## fucO (Lactaldehyde reductase) in Escherichia coli

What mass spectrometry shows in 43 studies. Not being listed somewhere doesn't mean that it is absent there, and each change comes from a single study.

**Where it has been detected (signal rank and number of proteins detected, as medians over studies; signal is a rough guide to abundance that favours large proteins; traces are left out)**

- cultured cells (Escherichia coli with Eggerthella lenta) [no. 230 of 1300 (1 study)]
- cultured cells [no. 760 of 1900 (33 studies, middle half 540 to 860)]
- cultured cells (Escherichia coli with Escherichia virus T7) [no. 1400 of 2700 (1 study)]
- cultured cells (Escherichia coli with Escherichia phage hildybeyeler) [no. 1400 of 2400 (1 study)]
- biofilm [no. 1400 of 2400 (1 study)]

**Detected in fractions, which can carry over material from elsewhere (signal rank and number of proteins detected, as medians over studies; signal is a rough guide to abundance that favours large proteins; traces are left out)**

- cultured cells, cell surface [no. 160 of 700 (1 study)]

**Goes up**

- Escherichia coli K-12 MG1655 cells; L31 deletion vs wild type: 1.5-fold (n=3)
- Escherichia coli clinical strain B36 cells; human serum vs RPMI medium, 2 h: 2.3-fold (n=6)
- Escherichia coli clinical strain MS14384 cells; human serum vs RPMI medium, 2 h: 1.8-fold (n=6)
- Escherichia coli clinical strain MS14387 cells; human serum vs RPMI medium, 2 h: 2.7-fold (n=6)
- uropathogenic Escherichia coli CFT073 cells grown in MOPS glucose minimal medium; fur ryhB double deletion vs wild type, anaerobic growth: 1.8-fold (n=3)
- Escherichia coli K-12 cultures grown in LB; carbon starvation (4 h in M9 salts without carbon) vs exponential growth in LB: 5.2-fold (n=2)
- engineered formatotrophic Escherichia coli K4 strains; evolved K4Me1 vs K4e parental strain: 1.9-fold (n=3)
- human SNU-C5 colorectal cancer cells; EPEC-1 infection (2 h) vs uninfected: 6.9-fold (n=2)
- human SNU-C5 colorectal cancer cells; EPEC-2 infection (2 h) vs uninfected: 5-fold (n=2)
- human SNU-C5 colorectal cancer cells; EPEC-1 TirAA infection (2 h) vs uninfected: 8.1-fold (n=2)

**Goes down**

- biofilms of Escherichia coli strain Ec775; TMN vs water control: 1.5-fold (n=4)
- Escherichia coli BW25113 cultures carrying the pMW118 vector; CP4-57 prophage deletion vs wild type, both with pMW118 vector: 1.8-fold (n=3)
- Escherichia coli W3110 Δrha cells carrying a rhamnose-inducible expression vector, grown in LB; periplasmic hGH production (DsbA signal peptide) vs empty vector: 1.8-fold (n=3)
- Escherichia coli W3110 Δrha cells carrying a rhamnose-inducible expression vector, grown in LB; periplasmic hGH production (Hbp signal peptide) vs empty vector: 3.2-fold (n=3)
- Escherichia coli W3110 Δrha cells carrying a rhamnose-inducible expression vector, grown in LB; periplasmic hGH production (OmpA signal peptide) vs empty vector: 1.8-fold (n=3)
- Escherichia coli K-12 MG1655 cells grown in MOPS glucose minimal medium; aerobic vs anaerobic growth, wild type: 4.2-fold (n=3)
- Escherichia coli K-12 MG1655 cells grown in Gutnick minimal medium and nitrogen-starved for 24 h; sdsR deletion vs wild type: 1.5-fold (n=3)
- Escherichia coli ATCC 25922 grown to early stationary phase in Mueller-Hinton broth; nitroxoline-resistant mutant M7 vs wild type: 3.3-fold (n=4)
- Escherichia coli ATCC 25922 grown to early stationary phase in Mueller-Hinton broth; nitroxoline-resistant mutant M10 vs wild type: 9-fold (n=4)
- Escherichia coli K-12 MG1655 cultures; lon E240K suppressor vs rnpA49 parent, both at 30 C: 1.7-fold (n=2)
- Escherichia coli K-12 MG1655 cultures; lon E240K suppressor vs rnpA49 parent, both at 40 C: 1.7-fold (n=2)
- Escherichia coli BW25113 cells grown anaerobically in LB with nitrate; 2,2'-dipyridyl (iron chelation) vs no chelator, in tusA deletion: 2.7-fold (n=3)
- Escherichia coli ATCC 25922 cells grown in LB to early stationary phase; corramycin (0.125x MIC) vs DMSO: 3.3-fold (n=4)